== Dmac2 (Distal membrane-arm assembly complex protein 2), Rattus norvegicus [Q5I0I4] ==

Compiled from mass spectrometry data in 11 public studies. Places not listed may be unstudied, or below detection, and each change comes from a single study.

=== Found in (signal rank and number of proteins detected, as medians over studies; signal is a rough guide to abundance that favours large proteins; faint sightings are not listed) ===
* liver [#1800 of 4600 (3 studies, 1600 to 4300)]
* heart left ventricle [#1800 of 3900 (1 study)]
* left ventricle [#2400 of 5400 (1 study)]
* right ventricle [#2500 of 5300 (1 study)]
* heart [#2500 of 4600 (5 studies, 1400 to 3600)]
* kidney [#3200 of 7300 (3 studies, 1800 to 3500)]
* kidney tubules [#3000 of 5900 (1 study)]
* left atrium [#3400 of 5600 (1 study)]
* INS-1E cells [#4600 of 10000 (1 study)]
* right atrium [#3600 of 5700 (1 study)]

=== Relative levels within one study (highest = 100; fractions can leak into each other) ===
* left ventricle 100, right ventricle 83, left atrium 46, right atrium 34
* fractions of INS-1E cells: nucleus 100, membranes 61, whole 44

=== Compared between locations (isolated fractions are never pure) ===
* nucleus vs total lysate, in Rattus norvegicus INS-1E cells: 2.1-fold higher (n=3)
* left atrium vs left ventricle, in heart tissue of rats: 2.2-fold lower (n=3)
* right atrium vs right ventricle, in heart tissue of rats: 2.4-fold lower (n=3)
* skeletal muscle vs heart, in Rattus norvegicus: 2-fold lower (n=8, technical repeats)